## TDH1 – Glyceraldehyde-3-phosphate dehydrogenase 1, Saccharomyces cerevisiae

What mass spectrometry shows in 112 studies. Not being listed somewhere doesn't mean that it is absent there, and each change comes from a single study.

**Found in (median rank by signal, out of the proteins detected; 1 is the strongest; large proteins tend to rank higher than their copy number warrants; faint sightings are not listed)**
  colonies [#24 of 2500 (1 study)]
  cultured cells [#82 of 2800 (93 studies, middle half 11 to 260)]
  yeast bread (Triticum aestivum with Saccharomyces cerevisiae) [#89 of 1400 (1 study)]
  meiotic cells [#190 of 2600 (1 study)]

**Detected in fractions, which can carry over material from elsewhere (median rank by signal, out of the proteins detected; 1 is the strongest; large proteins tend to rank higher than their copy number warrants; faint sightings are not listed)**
  cultured cells, mitochondria [#180 of 2900 (4 studies, 55 to 850)]
  cultured cells, vacuoles [#130 of 1200 (3 studies, 33 to 130)]
  cultured cells, soluble fraction [#280 of 2200 (4 studies, 150 to 330)]
  cultured cells, monosome fraction F1 [#240 of 1000 (1 study)]
  cultured cells, polysome fraction F2 (disomes) [#270 of 920 (1 study)]
  cultured cells, insoluble fraction [#520 of 3000 (2 studies, 470 to 570)]
  cultured cells, vacuolar membrane [#540 of 2600 (1 study)]
  cultured cells, chromatin [#1000 of 4600 (1 study)]
  cultured cells, crude membranes [#900 of 3500 (1 study)]

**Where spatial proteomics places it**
  cytosol [yeast cells]

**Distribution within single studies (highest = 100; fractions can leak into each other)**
  fractions of cultured cells: whole 100, crude membranes 25, ER membranes, Rtn1 immunoisolation 10, carbonate-washed membranes 7
  fractions of cultured cells: 100 kDa filter retentate 100, 50 kDa filter retentate 62, 30 kDa filter retentate 3

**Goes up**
  wild-type Saccharomyces cerevisiae cells grown in SCD medium; tunicamycin (4 h) vs untreated: 23× (n=4)
  wild-type Saccharomyces cerevisiae cells grown in SCD medium; rpn4 deletion vs wild type, both untreated: 6.7× (n=4)
  wild-type Saccharomyces cerevisiae cells grown in SCD medium; tunicamycin (4 h) vs untreated, in rpn4 deletion cells: 6.7× (n=4)
  soluble fraction of Saccharomyces cerevisiae cultures; 37 °C for 30 min then recovery at 25 °C vs 25 °C: 2.1× (n=3)
  soluble fraction of Saccharomyces cerevisiae cultures; 42 °C for 30 min then recovery at 25 °C vs 25 °C: 2× (n=3)
  soluble fraction of Saccharomyces cerevisiae cultures; 46 °C for 30 min vs 25 °C: 1.6× (n=3)
  Saccharomyces cerevisiae cells in culture, treated with bortezomib; heat stress 37 °C for 30 min vs 25 °C, both with bortezomib: 2.2× (n=3)
  Saccharomyces cerevisiae cells; 42 °C for 60 min vs 25 °C, wild type: 3.2× (n=3)
  Saccharomyces cerevisiae cells; 37 °C for 60 min vs 25 °C, wild type: 3.1× (n=3)
  Saccharomyces cerevisiae cells; 42 °C for 60 min vs 25 °C, Hsf1-depleted Msn2/4-deleted cells: 2.8× (n=3)
  Saccharomyces cerevisiae cells; 37 °C for 60 min vs 25 °C, Hsf1-depleted Msn2/4-deleted cells: 3.2× (n=3)
  BY4741 yeast cells grown in glycerol medium; 4 h at 37 °C vs 25 °C, wild type: 2.4× (n=4)
  Saccharomyces cerevisiae homogenic eIF4G1-only strain cells grown in SCD medium; H2O2 (0.4 mM, 1 h) vs unstressed, eIF4G1-only strain: 1.8× (n=4)
  Saccharomyces cerevisiae BY4741 cells grown in YPD; 41°C for 4 h vs 25°C, in wild-type: 9.1× (n=3)
  formaldehyde cross-linked total lysate (low-speed clarified) of Saccharomyces cerevisiae cells expressing Myc-tagged Tpk3; heat stress (39 C) vs unstressed: 2.6× (n=3)
  high-speed sedimentation fractions of cross-linked lysate of Saccharomyces cerevisiae cells expressing Myc-tagged Tpk3; heat stress (39 C) vs unstressed, supernatant fraction: 3× (n=3)
  Saccharomyces cerevisiae BY4741 cells; 2 h glycerol at 37°C vs glucose, wild type: 1.7× (n=4)
  clarified lysate of Saccharomyces cerevisiae BY4742 cells from log-phase culture; desiccated and rehydrated soluble fraction vs total lysate: 2.5× (n=3)
  whole-cell homogenate of Saccharomyces cerevisiae (strain SSY122) cells grown in SCD medium; 8 mM DTT (2 h) vs untreated: 12× (n=3)
  whole-cell homogenate of Saccharomyces cerevisiae (strain SSY122) cells grown in SCD medium; 2 ug/ml tunicamycin (3 h) vs untreated: 8.8× (n=3)
  Saccharomyces cerevisiae cells; ethanol vs glucose as carbon source, wild type: 12× (n=4)
  haploid Saccharomyces cerevisiae cells grown in SCD medium; prior heat shock vs no heat shock, 1 h glucose starvation: 3.6× (n=4)
  haploid Saccharomyces cerevisiae cells grown in SCD medium; prior heat shock vs no heat shock, 20 h glucose starvation: 3.4× (n=4)
  haploid Saccharomyces cerevisiae cells grown in SCD medium; prior heat shock vs no heat shock, 1 h glucose starvation with antimycin A: 2.4× (n=4)
  haploid Saccharomyces cerevisiae cells grown in SCD medium; prior heat shock vs no heat shock, 20 h glucose starvation with antimycin A: 2.2× (n=4)
  mitochondria isolated from Saccharomyces cerevisiae YPH499 cells; 37 °C vs 23 °C in wild type: 3.1× (n=4)

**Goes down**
  Saccharomyces cerevisiae P1 strain colonies grown 4 days on GMA medium; whi2 deletion vs wild type: 2× (n=3)
  Saccharomyces cerevisiae P1 strain colonies grown 4 days on GMA medium; psr1 psr2 double deletion vs wild type: 2.4× (n=3)
  Saccharomyces cerevisiae chemostat cultures at dilution rate 0.2 per hour; nitrogen limitation (C/N 30) vs carbon limitation: 5.3× (n=2)
  Saccharomyces cerevisiae chemostat cultures at dilution rate 0.2 per hour; nitrogen limitation (C/N 50) vs carbon limitation: 4.1× (n=2)
  Saccharomyces cerevisiae chemostat cultures at dilution rate 0.2 per hour; nitrogen limitation (C/N 115) vs carbon limitation: 6.5× (n=2)
  Saccharomyces cerevisiae bioethanol strain Ethanol Red grown in anaerobic glucose-limited chemostats; 12 °C vs 30 °C: 3.9× (n=3)
  chromatin fraction of alpha-factor G1-arrested Saccharomyces cerevisiae cells; Zeocin vs untreated, in wild-type cells: 1.4× (n=3)
  whole-cell extract of alpha-factor G1-arrested Saccharomyces cerevisiae cells; Zeocin vs untreated, in arp8 deletion cells: 1.3× (n=3)
  ymr1∆ inp53∆ mutant Saccharomyces cerevisiae cells; tryptophan-lacking vs tryptophan-containing medium, both in hydroxyurea: 1.6× (n=3)
  Saccharomyces cerevisiae cells; Hsf1 depletion with Msn2/Msn4 deletion vs wild type, at 25 °C: 3.4× (n=3)
  Saccharomyces cerevisiae cells; Hsf1 depletion with Msn2/Msn4 deletion vs wild type, at 37 °C for 60 min: 3.1× (n=3)
  Saccharomyces cerevisiae cells; Hsf1 depletion with Msn2/Msn4 deletion vs wild type, at 42 °C for 60 min: 3.7× (n=3)
  Saccharomyces cerevisiae anchor-away strain cells; Hsf1 depletion with Msn2/Msn4 deletion vs control strain, at 25 °C: 6.8× (n=3); this study has 2 more such comparisons
  Saccharomyces cerevisiae BY4741 yeast cells; GC7 vs no GC7, both in wild type under 6 h nitrogen starvation: 1.8× (n=4)
  Saccharomyces cerevisiae cells; PAN3 deletion vs wild type: 1.6× (n=4)
  Saccharomyces cerevisiae BY4741 cells grown in YPD; tif51A-3 eIF5A mutant vs wild-type, both at 25°C: 3.2× (n=3)
  whole cells of Saccharomyces cerevisiae strain BY4741; oleate vs glucose as carbon source: 3.1× (n=4)
  haploid Saccharomyces cerevisiae cells grown in SCD medium; glucose starvation in SC medium for 1 h vs exponential growth in glucose medium: 2.7× (n=4)
  haploid Saccharomyces cerevisiae cells grown in SCD medium; glucose starvation in SC medium for 20 h vs exponential growth in glucose medium: 2.5× (n=4)

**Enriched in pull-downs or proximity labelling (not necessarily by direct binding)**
  anti-HA pull-downs from Saccharomyces cerevisiae cell lysates; HA-PUB1 WT pull-down vs background control pull-down: 3.3× (n=5)
  anti-HA pull-downs from Saccharomyces cerevisiae cell lysates; HA-PUB1 mutant N pull-down vs background control pull-down: 3.5× (n=5)
  anti-ALFA pull-downs from Saccharomyces cerevisiae cells; ALFA-tagged Lcb1 lacking transmembrane helix 1 pull-down vs untagged control pull-down: 2.3× (n=3)

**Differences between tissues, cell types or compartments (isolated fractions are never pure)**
  Saccharomyces cerevisiae cells expressing Elo3 bait grown in SCD complete medium; Elo3-isolated ER membranes vs whole cell lysate: 12× lower (n=3)
  Saccharomyces cerevisiae cells expressing Rtn1 bait grown in SCD complete medium; Rtn1-isolated ER membranes vs whole cell lysate: 9× lower (n=3)

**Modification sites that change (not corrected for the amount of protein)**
  S125 phosphorylation (P00360): Saccharomyces cerevisiae cells grown in synthetic dextrose complete medium; rim15 deletion vs wild type, both treated with rapamycin for 1 h: 5.5× lower (n=3)